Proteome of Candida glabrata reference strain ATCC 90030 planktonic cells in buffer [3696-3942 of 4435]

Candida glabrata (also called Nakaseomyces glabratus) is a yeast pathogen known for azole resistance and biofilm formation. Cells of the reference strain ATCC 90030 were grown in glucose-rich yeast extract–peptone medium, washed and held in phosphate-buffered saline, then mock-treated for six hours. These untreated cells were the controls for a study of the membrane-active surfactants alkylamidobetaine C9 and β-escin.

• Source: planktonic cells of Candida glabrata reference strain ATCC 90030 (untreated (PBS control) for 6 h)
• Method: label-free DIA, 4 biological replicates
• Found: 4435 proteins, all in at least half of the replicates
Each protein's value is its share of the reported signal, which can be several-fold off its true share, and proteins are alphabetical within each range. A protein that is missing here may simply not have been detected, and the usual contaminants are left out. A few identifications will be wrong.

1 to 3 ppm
• AAH1 (Adenine deaminase)
• AEP2 (ATPase expression protein 2, mitochondrial)
• AEP3 (ATPase expression protein 3)
• AIM32 (Altered inheritance of mitochondria protein 32)
• AIM39 (Altered inheritance of mitochondria protein 39, mitochondrial)
• ALG6 (Alpha-1,3-glucosyltransferase)
• ARG2 (Amino-acid acetyltransferase, mitochondrial)
• ASA1 (ASTRA-associated protein 1)
• ATG1 (Serine/threonine-protein kinase ATG1)
• ATG4 (Probable cysteine protease ATG4)
• ATG9 (Autophagy-related protein 9)
• BLS1 (Biogenesis of lysosome-related organelles complex 1 subunit BLS1)
• BMT5 (Beta-mannosyltransferase 1)
• BUD5 (Bud site selection protein 5)
• CAGL0A00319g (arginyltransferase)
• CAGL0A00341g (Endoplasmic reticulum membrane protein)
• CAGL0A00847g (CMP/dCMP-type deaminase domain-containing protein)
• CAGL0A01155g (Karyogamy protein KAR9)
• CAGL0A02772g (Pre-mRNA-processing factor 17)
• CAGL0A02860g (Decapping nuclease)
• CAGL0A02904g (chitinase)
• CAGL0A04169g (Uncharacterized protein)
• CAGL0A04543g (AAR2 C-terminal domain-containing protein)
• CAGL0B01705g (Trafficking protein particle complex III-specific subunit 85)
• CAGL0B02387g (Endonuclease/exonuclease/phosphatase domain-containing protein)
• CAGL0B03443g (ABC1 atypical kinase-like domain-containing protein)
• CAGL0B03883g (Mitochondrial substrate carrier family protein L)
• CAGL0B03949g (DUF3533 domain-containing protein)
• CAGL0B04477g ([PSI+] induction protein 2)
• CAGL0B04829g (Uncharacterized protein)
• CAGL0B04939g (Uncharacterized protein)
• CAGL0C00605g (PH domain-containing protein)
• CAGL0C01133g (Hyphally-regulated cell wall protein N-terminal domain-containing protein)
• CAGL0C01507g (Serine/threonine-protein phosphatase)
• CAGL0C01771g (Major facilitator superfamily (MFS) profile domain-containing protein)
• CAGL0C02431g (Factor interacting with REF2)
• CAGL0C05225g (Protein CRT10)
• CAGL0C05445g (Protein BRE4)
• CAGL0D00726g (Uncharacterized protein)
• CAGL0D02904g (Zn(2)-C6 fungal-type domain-containing protein)
• CAGL0D02992g (Cyclin-like domain-containing protein)
• CAGL0D03850g (Zn(2)-C6 fungal-type domain-containing protein)
• CAGL0D03938g (Protein transport protein SEC23)
• CAGL0D04202g (Protein ICE2)
• CAGL0D04394g (DASH complex subunit DAD1)
• CAGL0D05280g (assimilatory sulfite reductase (NADPH))
• CAGL0D05324g (Maintenance of telomere capping protein 4)
• CAGL0D06512g (Cell division control protein 25)
• CAGL0E02123g (Prokaryotic-type class I peptide chain release factors domain-containing protein)
• CAGL0E03223g (Exoribonuclease phosphorolytic domain-containing protein)
• CAGL0E05126g (Geranylgeranyl transferase type-1 subunit beta)
• CAGL0E05698g (Protein-lysine N-methyltransferase)
• CAGL0E06116g (C2H2-type domain-containing protein)
• CAGL0F01595g (Signal peptidase subunit 3)
• CAGL0F01639g (Pore and endoplasmic reticulum protein of 33 kDa)
• CAGL0F02783g (E3 SUMO-protein ligase SIZ1)
• CAGL0F04301g (Protein STU1)
• CAGL0F05049g (Uncharacterized protein)
• CAGL0F05951g (Mitochondrial inner membrane protease subunit 2)
• CAGL0F06259g (MADS-box domain-containing protein)
• CAGL0F06325g (STB6-like N-terminal domain-containing protein)
• CAGL0F07249g (TBP-associated factor 6)
• CAGL0F07425g (CUE domain-containing protein)
• CAGL0F07711g (Mitochondrial carrier)
• CAGL0F07799g (B30.2/SPRY domain-containing protein)
• CAGL0F08305g (Mitochondrial carrier protein MTM1)
• CAGL0G01188g (Protein ORM1)
• CAGL0G01716g (Protein kinase domain-containing protein)
• CAGL0G02123g (Uncharacterized protein)
• CAGL0G04015g (Uncharacterized protein)
• CAGL0G04147g (Bis(5'-adenosyl)-triphosphatase)
• CAGL0G04191g (Uncharacterized protein)
• CAGL0G04433g (Pheromone-regulated membrane protein 10)
• CAGL0G05203g (Tyrosine-protein phosphatase domain-containing protein)
• CAGL0G05247g (Ubiquitin carboxyl-terminal hydrolase)
• CAGL0G06292g (Single-strand annealing weakened protein 1)
• CAGL0G06930g (BUB1 N-terminal domain-containing protein)
• CAGL0G07601g (Transporter)
• CAGL0G07997g (Protein ZRG17)
• CAGL0G08338g (Calcium permeable stress-gated cation channel 1)
• CAGL0G09196g (DNA damage checkpoint protein 1)
• CAGL0G09559g (Meiotically up-regulated protein Msb1/Mug8 domain-containing protein)
• CAGL0G09757g (Zn(2)-C6 fungal-type domain-containing protein)
• CAGL0H00352g (Uncharacterized protein)
• CAGL0H01067g (MAGE domain-containing protein)
• CAGL0H01617g (ADP-ribosylation factor GTPase-activating protein)
• CAGL0H01859g (AP complex subunit sigma)
• CAGL0H02541g (Uncharacterized protein)
• CAGL0H05181g (Vacuolar protein sorting-associated protein 28)
• CAGL0H05335g (Ubiquitin carboxyl-terminal hydrolase)
• CAGL0H06963g (Asparagine synthase (glutamine-hydrolyzing))
• CAGL0H07139g (Central kinetochore subunit MCM21)
• CAGL0H07469g (Uncharacterized protein)
• CAGL0H07667g (3',5'-cyclic-nucleotide phosphodiesterase)
• CAGL0H07865g (tRNA uridine 5-carboxymethylaminomethyl modification enzyme C-terminal subdomain domain-containing protein)
• CAGL0H09240g (Alpha-1,3-mannosyltransferase MNT3)
• CAGL0H10296g (Protein MSS2, mitochondrial)
• CAGL0H10516g (SH3 domain-containing protein)
• CAGL0H10560g (Uncharacterized protein)
• CAGL0I00242g (Glutathione peroxidase)
• CAGL0I00858g (GTP-binding protein CIN4)
• CAGL0I01958g (BRCT domain-containing protein)
• CAGL0I03014g (Uncharacterized protein)
• CAGL0I03300g (pyridoxal kinase)
• CAGL0I03498g (mitogen-activated protein kinase kinase)
• CAGL0I03784g (Cardiolipin synthase (CMP-forming))
• CAGL0I04510g (Cysteine-rich transmembrane domain-containing protein)
• CAGL0I04818g (Chitin synthase)
• CAGL0I06314g (Uncharacterized protein)
• CAGL0I06919g (Uncharacterized protein)
• CAGL0I08151g (Pirin-like protein)
• CAGL0I09086g (Transporter ESBP6)
• CAGL0I09152g (Ribonuclease P protein subunit)
• CAGL0I09438g (Protein-lysine N-methyltransferase EFM2)
• CAGL0I09504g (non-specific serine/threonine protein kinase)
• CAGL0I09636g (ribonuclease III)
• CAGL0I10791g (ornithine carbamoyltransferase)
• CAGL0J00187g (Uncharacterized protein)
• CAGL0J02332g (Vacuolar import and degradation protein 28)
• CAGL0J03388g (CCHC-type domain-containing protein)
• CAGL0J04004g (Mitochondrial adapter protein MCP1 transmembrane domain-containing protein)
• CAGL0J04048g (Iron-sulfur cluster assembly protein)
• CAGL0J04356g (DNA-(apurinic or apyrimidinic site) endonuclease 2)
• CAGL0J04862g (Cullin family profile domain-containing protein)
• CAGL0J06138g (Uncharacterized protein)
• CAGL0J06776g (Importin N-terminal domain-containing protein)
• CAGL0J07018g (Protein kinase domain-containing protein)
• CAGL0J08613g (Calcium channel YVC1)
• CAGL0J09416g (Protein SNA4)
• CAGL0J10179g (Mitochondrial import receptor subunit TOM7)
• CAGL0J10296g (J domain-containing protein APJ1)
• CAGL0J10428g (Ras-GAP domain-containing protein)
• CAGL0K00385g (Uncharacterized protein)
• CAGL0K01573g (C2H2-type domain-containing protein)
• CAGL0K01815g (non-specific serine/threonine protein kinase)
• CAGL0K01881g (E3 ubiquitin-protein ligase complex SLX5-SLX8 subunit SLX5)
• CAGL0K02145g (C2H2-type domain-containing protein)
• CAGL0K02959g (FCP1 homology domain-containing protein)
• CAGL0K03223g (MHD domain-containing protein)
• CAGL0K03927g (Uncharacterized protein)
• CAGL0K04191g (Bud site selection protein 8)
• CAGL0K04433g (EF-hand domain-containing protein)
• CAGL0K04653g (Arrestin C-terminal-like domain-containing protein)
• CAGL0K04873g (Morphogenetic regulator of filamentous growth protein 1)
• CAGL0K06501g (t-SNARE affecting a late Golgi compartment protein 1)
• CAGL0K06633g (Inner kinetochore subunit AME1 domain-containing protein)
• CAGL0K06809g (Acetyl-CoA transporter)
• CAGL0K07766g (DNA repair protein RAD16)
• CAGL0K07876g (Mitochondrial distribution and morphology protein 36)
• CAGL0K08338g (Uncharacterized protein)
• CAGL0K08822g (PQ-loop repeat-containing protein 1)
• CAGL0K09438g (ATPase AAA-type core domain-containing protein)
• CAGL0K11275g (non-specific serine/threonine protein kinase)
• CAGL0K11836g (Uncharacterized protein)
• CAGL0K12496g (Protein kinase domain-containing protein)
• CAGL0L00363g (ERCC1-like central domain-containing protein)
• CAGL0L01749g (DNA primase large subunit)
• CAGL0L01991g (TEL2-interacting protein 1)
• CAGL0L02321g (Adenylyl-sulfate kinase)
• CAGL0L02739g (YEATS domain-containing protein)
• CAGL0L02827g (Tyrosine-protein phosphatase 2)
• CAGL0L02959g (Arrestin C-terminal-like domain-containing protein)
• CAGL0L03333g (L-type lectin-like domain-containing protein)
• CAGL0L03608g (Chitin biosynthesis protein CHS6)
• CAGL0L04136g (Spindle pole body component)
• CAGL0L04818g (Uncharacterized protein)
• CAGL0L05962g (PUM-HD domain-containing protein)
• CAGL0L06644g (BRCT domain-containing protein)
• CAGL0L08624g (Proteasome activator BLM10)
• CAGL0L08866g (Transcription factor IIIC putative zinc-finger domain-containing protein)
• CAGL0L09493g (Glycosyl hydrolase)
• CAGL0L09823g (Anaphase-promoting complex subunit CDC16)
• CAGL0L10318g (DUF676 domain-containing protein)
• CAGL0L10934g (tRNA dimethylallyltransferase)
• CAGL0L12210g (Protein CSF1)
• CAGL0M00836g (Sec39 domain-containing protein)
• CAGL0M01452g (FYVE-type domain-containing protein)
• CAGL0M02167g (Uncharacterized protein)
• CAGL0M02607g (GLC7-interacting protein 3)
• CAGL0M05137g (BTB domain-containing protein)
• CAGL0M05313g (Uncharacterized protein)
• CAGL0M05841g (Uncharacterized protein)
• CAGL0M06215g (3-methyl-2-oxobutanoate hydroxymethyltransferase)
• CAGL0M06919g (R3H domain-containing protein)
• CAGL0M06941g (SAM-dependent MTase RsmB/NOP-type domain-containing protein)
• CAGL0M07491g (JAB1/MPN/MOV34 metalloenzyme domain-containing protein)
• CAGL0M09911g (tRNA-dihydrouridine synthase)
• CAGL0M10235g (t-SNARE coiled-coil homology domain-containing protein)
• CAGL0M10890g (Serine/threonine-protein phosphatase)
• CAGL0M10978g (Uncharacterized protein)
• CAGL0M13101g (CWH43-like N-terminal domain-containing protein)
• CAGL0M13475g (Phosphatase PP2A regulatory subunit A/Splicing factor 3B subunit 1-like HEAT repeat domain-containing protein)
• CAN1 (Arginine permease CAN1)
• CCM1 (Mitochondrial 15S rRNA processing factor CCM1)
• CEF1 (Pre-mRNA-splicing factor CEF1)
• COQ2 (4-hydroxybenzoate polyprenyltransferase, mitochondrial)
• CTF19 (Central kinetochore subunit CTF19)
• CWC15 (Pre-mRNA-splicing factor CWC15)
• DPH1 (2-(3-amino-3-carboxypropyl)histidine synthase subunit 1)
• DSS1 (RNB domain-containing protein)
• ERT1 (Transcription activator of gluconeogenesis ERT1)
• FPS2 (Glycerol uptake/efflux facilitator protein)
• FUS3 (Mitogen-activated protein kinase)
• GEA2 (SEC7 domain-containing protein)
• GNT1 (Glucose N-acetyltransferase 1)
• GSM1 (Glucose starvation modulator protein 1)
• HOS2 (Histone deacetylase)
• IPI1 (Pre-rRNA-processing protein IPI1)
• IRE1 (non-specific serine/threonine protein kinase)
• LAS21 (GPI ethanolamine phosphate transferase 2)
• LST4 (Protein LST4)
• MEC1 (Serine/threonine-protein kinase MEC1)
• MET30 (F-box domain-containing protein)
• MSH3 (DNA mismatch repair protein MSH3)
• MTC2 (Maintenance of telomere capping protein 2)
• OXR1 (Oxidation resistance protein 1)
• PEX1 (Peroxisomal ATPase PEX1)
• PEX10 (RING-type E3 ubiquitin transferase)
• PEX23B (Peroxin/Ferlin domain-containing protein)
• PIF1 (ATP-dependent DNA helicase PIF1)
• RCN1 (Calcipressin-like protein)
• RGR1 (Mediator of RNA polymerase II transcription subunit 14)
• RIB7 (2,5-diamino-6-ribosylamino-4(3H)-pyrimidinone 5'-phosphate reductase)
• ROA1 (ABC transporter domain-containing protein)
• RRD2 (Serine/threonine-protein phosphatase 2A activator 2)
• RTC5 (Restriction of telomere capping protein 5)
• RTT106 (Histone chaperone RTT106)
• SDT1 (Suppressor of disruption of TFIIS)
• SET4 (SET domain-containing protein)
• SHE1 (Mitotic spindle-associated protein SHE1)
• SHE9 (Sensitive to high expression protein 9 homolog, mitochondrial)
• SKG1 (Suppressor of lethality of KEX2 GAS1 double null mutant protein 1)
• SLD2 (DNA replication regulator SLD2)
• SLX4 (Structure-specific endonuclease subunit SLX4)
• STB5 (Negative regulator of pleiotropic drug resistance STB5)
• STE11 (Serine/threonine-protein kinase STE11)
• SUV3 (ATP-dependent RNA helicase SUV3, mitochondrial)
• SWR1 (Helicase SWR1)
• SYF1 (Pre-mRNA-splicing factor SYF1)
• SYN8 (t-SNARE coiled-coil homology domain-containing protein)
• TEL1 (Serine/threonine-protein kinase TEL1)
• TFB4 (General transcription and DNA repair factor IIH subunit TFB4)
• TOG1 (Zn(2)-C6 fungal-type domain-containing protein)
• TPC1 (Mitochondrial thiamine pyrophosphate carrier 1)
• TPO1_1 (Multidrug transporter TPO1_1)
• TRK1 (Potassium transport protein)
• VPS15 (non-specific serine/threonine protein kinase)